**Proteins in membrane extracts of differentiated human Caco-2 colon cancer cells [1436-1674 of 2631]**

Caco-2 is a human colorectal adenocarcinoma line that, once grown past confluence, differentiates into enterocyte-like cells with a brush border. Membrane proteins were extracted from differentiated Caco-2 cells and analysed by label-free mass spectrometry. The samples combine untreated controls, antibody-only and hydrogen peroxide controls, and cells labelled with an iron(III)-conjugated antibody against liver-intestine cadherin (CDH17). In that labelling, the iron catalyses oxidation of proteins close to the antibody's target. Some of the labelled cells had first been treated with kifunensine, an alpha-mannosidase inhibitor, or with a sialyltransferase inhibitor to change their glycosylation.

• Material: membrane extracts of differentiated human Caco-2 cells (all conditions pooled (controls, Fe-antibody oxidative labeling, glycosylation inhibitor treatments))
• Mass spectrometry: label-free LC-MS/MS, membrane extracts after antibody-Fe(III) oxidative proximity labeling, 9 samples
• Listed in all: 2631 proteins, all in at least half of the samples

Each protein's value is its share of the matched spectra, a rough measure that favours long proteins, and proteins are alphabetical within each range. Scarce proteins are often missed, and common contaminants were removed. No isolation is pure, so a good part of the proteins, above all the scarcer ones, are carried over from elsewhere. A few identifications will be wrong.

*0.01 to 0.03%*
Symbol,Protein id,Protein name,Known location
ABCA1,O95477,Phospholipid-transporting ATPase ABCA1,cell membrane and endosome
ACTBL2,Q562R1,Beta-actin-like protein 2,cytoplasm and cytoskeleton
ADPGK,Q9BRR6,ADP-dependent glucokinase,secreted
AKR1C1,Q04828,Aldo-keto reductase family 1 member C1,cytoplasm and cytosol
ANO10,Q9NW15,Anoctamin-10,cell membrane
ANXA9,O76027,Annexin A9,
APP,P05067,Amyloid-beta precursor protein,cell membrane and membrane
APPL2,Q8NEU8,DCC-interacting protein 13-beta,early endosome membrane and nucleus
ARAP1,Q96P48,"Arf-GAP with Rho-GAP domain, ANK repeat and PH domain-containing protein 1",cytoplasm and Golgi
ARHGAP35,Q9NRY4,Rho GTPase-activating protein 35,cytoplasm and cytoskeleton
ATP6V0A2,Q9Y487,V-type proton ATPase 116 kDa subunit a 2,cell membrane and endosome membrane
ATP6V1E1,P36543,V-type proton ATPase subunit E 1,apical cell membrane and cytoplasmic vesicle
ATRAID,Q6UW56,All-trans retinoic acid-induced differentiation factor,nucleus and cell membrane
BCKDHB,P21953,"2-oxoisovalerate dehydrogenase subunit beta, mitochondrial",mitochondrion
CA12,O43570,Carbonic anhydrase 12,membrane and cell membrane
CAB39,Q9Y376,Calcium-binding protein 39,cytoplasm
CAMK2G,Q13555,Calcium/calmodulin-dependent protein kinase type II subunit gamma,sarcoplasmic reticulum membrane
CAPZB,P47756,F-actin-capping protein subunit beta,cytoplasm and cytoskeleton
CDK1,P06493,Cyclin-dependent kinase 1,nucleus and cytoplasm
CEACAM6,P40199,Cell adhesion molecule CEACAM6,cell membrane and apical cell membrane
CEACAM7,Q14002,Cell adhesion molecule CEACAM7,cell membrane and apical cell membrane
CERS4,Q9HA82,Ceramide synthase 4,endoplasmic reticulum
CHCHD2,Q9Y6H1,Coiled-coil-helix-coiled-coil-helix domain-containing protein 2,nucleus and mitochondrion
CHDH,Q8NE62,"Choline dehydrogenase, mitochondrial",mitochondrion
CHMP5,Q9NZZ3,Charged multivesicular body protein 5,cytoplasm and cytosol
CLCN2,P51788,Chloride channel protein 2,cell membrane and basolateral cell membrane
CLDN7,O95471,Claudin-7,cell membrane and basolateral cell membrane
COX20,Q5RI15,"Cytochrome c oxidase assembly protein COX20, mitochondrial",mitochondrion
CTDSP1,Q9GZU7,Carboxy-terminal domain RNA polymerase II polypeptide A small phosphatase 1,nucleus
CTSB,P07858,Cathepsin B,lysosome and melanosome
DAP3,P51398,Small ribosomal subunit protein mS29,mitochondrion
DDX18,Q9NVP1,ATP-dependent RNA helicase DDX18,nucleus and nucleolus
DECR1,Q16698,"2,4-dienoyl-CoA reductase [(3E)-enoyl-CoA-producing], mitochondrial",mitochondrion
DHX30,Q7L2E3,ATP-dependent RNA helicase DHX30,cytoplasm and mitochondrion
DLG1,Q12959,Disks large homolog 1,cell membrane and basolateral cell membrane
DNAJC3,Q13217,DnaJ homolog subfamily C member 3,endoplasmic reticulum
DYNC1I2,Q13409,Cytoplasmic dynein 1 intermediate chain 2,cytoplasm and cytoskeleton
DYNLL1,P63167,"Dynein light chain 1, cytoplasmic",cytoplasm and cytoskeleton
EIF2S3/EIF2S3B,P41091,Eukaryotic translation initiation factor 2 subunit 3,cytoplasm and cytosol
EIF3B,P55884,Eukaryotic translation initiation factor 3 subunit B,cytoplasm and stress granule
EIF3E,P60228,Eukaryotic translation initiation factor 3 subunit E,cytoplasm and nucleus
EMC4,Q5J8M3,ER membrane protein complex subunit 4,endoplasmic reticulum
EXOC5,O00471,Exocyst complex component 5,cytoplasm and midbody
FAAH,O00519,Fatty-acid amide hydrolase 1,endomembrane system and cytoplasm
FAM20B,O75063,Glycosaminoglycan xylosylkinase,Golgi
GAK,O14976,Cyclin-G-associated kinase,cytoplasm and perinuclear region
GALK1,P51570,Galactokinase,
GJB1,P08034,Gap junction beta-1 protein,cell membrane and cell junction
GNL3,Q9BVP2,Guanine nucleotide-binding protein-like 3,nucleus and nucleolus
GOLGA7,Q7Z5G4,Golgin subfamily A member 7,Golgi
GOLM2,Q6P4E1,Protein GOLM2,membrane
GPRC5C,Q9NQ84,G-protein coupled receptor family C group 5 member C,cell membrane and cytoplasmic vesicle membrane
GRN,P28799,Progranulin,secreted and lysosome
GSN,P06396,Gelsolin,cytoplasm and cytoskeleton
HAVCR1,Q96D42,Hepatitis A virus cellular receptor 1,cell membrane
HAX1,O00165,HCLS1-associated protein X-1,mitochondrion and endoplasmic reticulum
HCFC1,P51610,Host cell factor 1,cytoplasm and nucleus
HDAC6,Q9UBN7,Protein deacetylase HDAC6,cytoplasm and cytoskeleton
HIP1R,O75146,Huntingtin-interacting protein 1-related protein,cytoplasm and perinuclear region
HK1,P19367,Hexokinase-1,mitochondrion and cytoplasm
IFNGR1,P15260,Interferon gamma receptor 1,cell membrane
IGSF3,O75054,Immunoglobulin superfamily member 3,membrane
IYD,Q6PHW0,Iodotyrosine deiodinase 1,cell membrane and cytoplasmic vesicle membrane
KLC4,Q9NSK0,Kinesin light chain 4,cytoplasm and cytoskeleton
LASP1,Q14847,LIM and SH3 domain protein 1,cytoplasm and cell cortex
LDHD,Q86WU2,"Probable D-lactate dehydrogenase, mitochondrial",mitochondrion
LMBRD1,Q9NUN5,Lysosomal cobalamin transport escort protein LMBD1,endoplasmic reticulum and lysosome
LRRC57,Q8N9N7,Leucine-rich repeat-containing protein 57,membrane
MAPK3,P27361,Mitogen-activated protein kinase 3,cytoplasm and nucleus
MARK2,Q7KZI7,Serine/threonine-protein kinase MARK2,cell membrane and cytoplasm
MARVELD1,Q9BSK0,MARVEL domain-containing protein 1,cell membrane and cytoplasm
MMP14,P50281,Matrix metalloproteinase-14,cell membrane and melanosome
MRPL10,Q7Z7H8,Large ribosomal subunit protein uL10m,mitochondrion
MRPL44,Q9H9J2,Large ribosomal subunit protein mL44,mitochondrion
MRPS34,P82930,Small ribosomal subunit protein mS34,mitochondrion
MRPS9,P82933,Small ribosomal subunit protein uS9m,mitochondrion
NDUFA3,O95167,NADH dehydrogenase [ubiquinone] 1 alpha subcomplex subunit 3,mitochondrion
NDUFAF4,Q9P032,NADH dehydrogenase [ubiquinone] 1 alpha subcomplex assembly factor 4,mitochondrion and membrane
NDUFB11,Q9NX14,"NADH dehydrogenase [ubiquinone] 1 beta subcomplex subunit 11, mitochondrial",mitochondrion
NDUFB8,O95169,"NADH dehydrogenase [ubiquinone] 1 beta subcomplex subunit 8, mitochondrial",mitochondrion
NDUFV1,P49821,"NADH dehydrogenase [ubiquinone] flavoprotein 1, mitochondrial",mitochondrion
NPC1,O15118,NPC intracellular cholesterol transporter 1,late endosome membrane and lysosome
NUP133,Q8WUM0,Nuclear pore complex protein Nup133,nucleus and nuclear pore complex
NUP88,Q99567,Nuclear pore complex protein Nup88,nucleus and nuclear pore complex
ORMDL1,Q9P0S3,ORM1-like protein 1,endoplasmic reticulum
OTULINL,Q9NUU6,Inactive ubiquitin thioesterase OTULINL,cytoplasm and endoplasmic reticulum
PALM3,A6NDB9,Paralemmin-3,cytoplasm and cell membrane
PCBP2,Q15366,Poly(rC)-binding protein 2,nucleus and cytoplasm
PDS5B,Q9NTI5,Sister chromatid cohesion protein PDS5 homolog B,nucleus
PFKM,P08237,"ATP-dependent 6-phosphofructokinase, muscle type",cytoplasm
PFN1,P07737,Profilin-1,cytoplasm and cytoskeleton
PRPF19,Q9UMS4,Pre-mRNA-processing factor 19,nucleus and nucleoplasm
PSMC6,P62333,26S proteasome regulatory subunit 10B,cytoplasm and nucleus
PSMD13,Q9UNM6,26S proteasome non-ATPase regulatory subunit 13,
QARS1,P47897,Glutamine--tRNA ligase,cytoplasm and cytosol
RAB3D,O95716,Ras-related protein Rab-3D,cell membrane
RAB4A,P20338,Ras-related protein Rab-4A,membrane and cytoplasm
RECQL,P46063,ATP-dependent DNA helicase Q1,nucleus
RELL1,Q8IUW5,RELT-like protein 1,cell membrane
RNH1,P13489,Ribonuclease inhibitor,cytoplasm and nucleus
ROMO1,P60602,Reactive oxygen species modulator 1,mitochondrion
RPL22,P35268,Large ribosomal subunit protein eL22,cytoplasm
RPS12,P25398,Small ribosomal subunit protein eS12,cytoplasm and nucleus
RPS27,P42677,Small ribosomal subunit protein eS27,cytoplasm and nucleus
RSL1D1,O76021,Ribosomal L1 domain-containing protein 1,nucleus and nucleolus
SDHC,Q99643,"Succinate dehydrogenase cytochrome b560 subunit, mitochondrial",mitochondrion
SERINC3,Q13530,Serine incorporator 3,cell membrane and Golgi
SIDT2,Q8NBJ9,SID1 transmembrane family member 2,lysosome and cell membrane
SIRPA,P78324,Tyrosine-protein phosphatase non-receptor type substrate 1,membrane
SLC12A6,Q9UHW9,Solute carrier family 12 member 6,cell membrane and basolateral cell membrane
SLC35A2,P78381,UDP-galactose translocator,endoplasmic reticulum and Golgi
SLC35F6,Q8N357,Solute carrier family 35 member F6,mitochondrion and lysosome
SLC4A2,P04920,Anion exchange protein 2,apical cell membrane and basolateral cell membrane
SLC6A8,P48029,Sodium- and chloride-dependent creatine transporter 1,cell membrane and apical cell membrane
SLC7A1,P30825,High affinity cationic amino acid transporter 1,cell membrane
SLIRP,Q9GZT3,"SRA stem-loop-interacting RNA-binding protein, mitochondrial",mitochondrion and nucleus
SMDT1,Q9H4I9,"Essential MCU regulator, mitochondrial",mitochondrion
SOAT2,O75908,Sterol O-acyltransferase 2,endoplasmic reticulum
SPG7,Q9UQ90,Mitochondrial inner membrane m-AAA protease component paraplegin,mitochondrion
STX18,Q9P2W9,Syntaxin-18,endoplasmic reticulum and Golgi
TAPBP,O15533,Tapasin,endoplasmic reticulum
TGM2,P21980,Protein-glutamine gamma-glutamyltransferase 2,cytoplasm and cytosol
TLN2,Q9Y4G6,Talin-2,cytoplasm and cell junction
TMEM141,Q96I45,Transmembrane protein 141,membrane
TMEM161A,Q9NX61,Transmembrane protein 161A,membrane
TMEM165,Q9HC07,Putative divalent cation/proton antiporter TMEM165,Golgi
TMEM192,Q8IY95,Transmembrane protein 192,lysosome and late endosome
TMEM41A,Q96HV5,Transmembrane protein 41A,membrane
TMUB1,Q9BVT8,Transmembrane and ubiquitin-like domain-containing protein 1,membrane and postsynaptic cell membrane
TPRN,Q4KMQ1,Taperin,cell projection and stereocilium
TXNDC5,Q8NBS9,Thioredoxin domain-containing protein 5,endoplasmic reticulum
UBE2N,P61088,Ubiquitin-conjugating enzyme E2 N,nucleus and cytoplasm
UGCG,Q16739,Ceramide glucosyltransferase,Golgi
UNC45A,Q9H3U1,Protein unc-45 homolog A,cytoplasm and perinuclear region
UQCR10,Q9UDW1,Cytochrome b-c1 complex subunit 9,mitochondrion
VAV2,P52735,Guanine nucleotide exchange factor VAV2,
VPS4B,O75351,Vacuolar protein sorting-associated protein 4B,late endosome membrane
VPS51,Q9UID3,Vacuolar protein sorting-associated protein 51 homolog,Golgi and recycling endosome
ZDHHC20,Q5W0Z9,Palmitoyltransferase ZDHHC20,Golgi and cell membrane

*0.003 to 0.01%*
Gene,Accession,Description,Known location
AARS2,Q5JTZ9,"Alanine--tRNA ligase, mitochondrial",mitochondrion
ABHD6,Q9BV23,Monoacylglycerol lipase ABHD6,late endosome membrane and lysosome
ADAM17,P78536,Disintegrin and metalloproteinase domain-containing protein 17,cell membrane
ADK,P55263,Adenosine kinase,nucleus and cytoplasm
AGL,P35573,Glycogen debranching enzyme,cytoplasm
AHCTF1,Q8WYP5,Protein ELYS,cytoplasm and nucleus
ALPP,P05187,"Alkaline phosphatase, placental type",cell membrane
ANXA7,P20073,Annexin A7,
AQP11,Q8NBQ7,Aquaporin-11,endoplasmic reticulum and cytoplasmic vesicle membrane
ARCN1,P48444,Coatomer subunit delta,cytoplasm and Golgi
B4GAT1,O43505,"Beta-1,4-glucuronyltransferase 1",Golgi
BAIAP2,Q9UQB8,BAR/IMD domain-containing adapter protein 2,cytoplasm and membrane
BLVRB,P30043,Flavin reductase (NADPH),cytoplasm
BNIP1,Q12981,Vesicle transport protein SEC20,endoplasmic reticulum and mitochondrion
BUB3,O43684,Mitotic checkpoint protein BUB3,nucleus and chromosome
CDH3,P22223,Cadherin-3,cell membrane
CHCHD6,Q9BRQ6,MICOS complex subunit MIC25,mitochondrion
CHMP2B,Q9UQN3,Charged multivesicular body protein 2b,cytoplasm and cytosol
CLN6,Q9NWW5,Ceroid-lipofuscinosis neuronal protein 6,endoplasmic reticulum
CLPB,Q9H078,Mitochondrial disaggregase,mitochondrion
CNN2,Q99439,Calponin-2,
DHTKD1,Q96HY7,2-oxoadipate dehydrogenase complex component E1,mitochondrion
DIP2B,Q9P265,Disco-interacting protein 2 homolog B,cell projection and dendrite
DPEP1,P16444,Dipeptidase 1,apical cell membrane and cell projection
DPM2,O94777,Dolichol phosphate-mannose biosynthesis regulatory protein,endoplasmic reticulum
ECI1,P42126,"Enoyl-CoA delta isomerase 1, mitochondrial",mitochondrion
EIF5B,O60841,Eukaryotic translation initiation factor 5B,cytoplasm
EWSR1,Q01844,RNA-binding protein EWS,nucleus and cytoplasm
EXOC7,Q9UPT5,Exocyst complex component 7,cytoplasm and cytosol
FAM83H,Q6ZRV2,Protein FAM83H,cytoplasm and cytoskeleton
FBXO2,Q9UK22,F-box only protein 2,cytoplasm and microsome membrane
FKBP2,P26885,Peptidyl-prolyl cis-trans isomerase FKBP2,endoplasmic reticulum
GGT7,Q9UJ14,Glutathione hydrolase 7,membrane
GLRX,P35754,Glutaredoxin-1,cytoplasm
HEBP1,Q9NRV9,Heme-binding protein 1,cytoplasm
HK2,P52789,Hexokinase-2,mitochondrion and cytoplasm
HNRNPA0,Q13151,Heterogeneous nuclear ribonucleoprotein A0,nucleus
HNRNPR,O43390,Heterogeneous nuclear ribonucleoprotein R,nucleus and microsome
HSBP1,O75506,Heat shock factor-binding protein 1,nucleus
IDH3B,O43837,"Isocitrate dehydrogenase [NAD] subunit beta, mitochondrial",mitochondrion
ILF3,Q12906,Interleukin enhancer-binding factor 3,nucleus and nucleolus
KHDRBS1,Q07666,"KH domain-containing, RNA-binding, signal transduction-associated protein 1",nucleus and cytoplasm
KIAA1671,Q9BY89,Uncharacterized protein KIAA1671,
LAMC1,P11047,Laminin subunit gamma-1,secreted and extracellular space
LDLR,P01130,Low-density lipoprotein receptor,cell membrane and membrane
MAIP1,Q8WWC4,"m-AAA protease-interacting protein 1, mitochondrial",mitochondrion
MCCC1,Q96RQ3,"Methylcrotonoyl-CoA carboxylase subunit alpha, mitochondrial",mitochondrion
MFN1,Q8IWA4,Mitofusin-1,mitochondrion and cytoplasm
MISP,Q8IVT2,Mitotic interactor and substrate of PLK1,cell junction and focal adhesion
MKI67,P46013,Proliferation marker protein Ki-67,chromosome and nucleus
MRPL41,Q8IXM3,Large ribosomal subunit protein mL41,mitochondrion
NDUFA11,Q86Y39,NADH dehydrogenase [ubiquinone] 1 alpha subcomplex subunit 11,mitochondrion
NDUFAB1,O14561,"Acyl carrier protein, mitochondrial",mitochondrion
NDUFC2,O95298,NADH dehydrogenase [ubiquinone] 1 subunit C2,mitochondrion
NDUFS3,O75489,"NADH dehydrogenase [ubiquinone] iron-sulfur protein 3, mitochondrial",mitochondrion
NHLRC3,Q5JS37,NHL repeat-containing protein 3,secreted
NHSL3,Q9P206,NHS-like protein 3,
NRM,Q8IXM6,Nurim,nucleus
NUCB2,P80303,Nucleobindin-2,Golgi and membrane
OS9,Q13438,Protein OS-9,endoplasmic reticulum
OXA1L,Q15070,Mitochondrial inner membrane protein OXA1L,mitochondrion
PEX13,Q92968,Peroxisomal membrane protein PEX13,peroxisome
PLPP1,O14494,Phospholipid phosphatase 1,cell membrane and apical cell membrane
PPP6R3,Q5H9R7,Serine/threonine-protein phosphatase 6 regulatory subunit 3,cytoplasm and nucleus
PSMA7,O14818,Proteasome subunit alpha type-7,cytoplasm and nucleus
PSMC1,P62191,26S proteasome regulatory subunit 4,cytoplasm and nucleus
PTPRJ,Q12913,Receptor-type tyrosine-protein phosphatase eta,cell membrane and cell projection
RAB6C,Q9H0N0,Ras-related protein Rab-6C,nucleus and cytoplasm
RAB9A,P51151,Ras-related protein Rab-9A,cell membrane and endoplasmic reticulum
RAD50,Q92878,DNA repair protein RAD50,nucleus and chromosome
RAE1,P78406,mRNA export factor RAE1,cytoplasm and nucleus
RARS1,P54136,"Arginine--tRNA ligase, cytoplasmic",cytoplasm and cytosol
RCN1,Q15293,Reticulocalbin-1,endoplasmic reticulum
RDH14,Q9HBH5,Retinol dehydrogenase 14,
RPL29,P47914,Large ribosomal subunit protein eL29,cytoplasm
RPL38,P63173,Large ribosomal subunit protein eL38,cytoplasm
SBDS,Q9Y3A5,Ribosome maturation protein SBDS,cytoplasm and nucleus
SDCBP,O00560,Syntenin-1,cell junction and focal adhesion
SLC20A1,Q8WUM9,Sodium-dependent phosphate transporter 1,cell membrane
SLC38A10,Q9HBR0,Solute carrier family 38 member 10,membrane
SLC51A,Q86UW1,Organic solute transporter subunit alpha,cell membrane and endoplasmic reticulum
SLC52A2,Q9HAB3,"Solute carrier family 52, riboflavin transporter, member 2",cell membrane
SNRPA1,P09661,U2 small nuclear ribonucleoprotein A',nucleus
SNX2,O60749,Sorting nexin-2,early endosome membrane and cell projection
SPR,P35270,Sepiapterin reductase,cytoplasm
SRSF3,P84103,Serine/arginine-rich splicing factor 3,nucleus and cytoplasm
STK11IP,Q8N1F8,Serine/threonine-protein kinase 11-interacting protein,cytoplasm
STK24,Q9Y6E0,Serine/threonine-protein kinase 24,cytoplasm and nucleus
TIMM22,Q9Y584,Mitochondrial import inner membrane translocase subunit Tim22,mitochondrion
TKT,P29401,Transketolase,
TLCD1,Q96CP7,TLC domain-containing protein 1,cell membrane
TMEM131,Q92545,Transmembrane protein 131,membrane
TMEM65,Q6PI78,Transmembrane protein 65,cell membrane and mitochondrion
TMT1A,Q9H8H3,Thiol S-methyltransferase TMT1A,lipid droplet and endoplasmic reticulum
TMX3,Q96JJ7,Protein disulfide-isomerase TMX3,endoplasmic reticulum
U2AF2,P26368,Splicing factor U2AF 65 kDa subunit,nucleus
UFM1,P61960,Ubiquitin-fold modifier 1,nucleus and cytoplasm
VAMP7,P51809,Vesicle-associated membrane protein 7,cytoplasmic vesicle and secretory vesicle membrane
VKORC1L1,Q8N0U8,Vitamin K epoxide reductase complex subunit 1-like protein 1,endoplasmic reticulum
VSIR,Q9H7M9,V-type immunoglobulin domain-containing suppressor of T-cell activation,cell membrane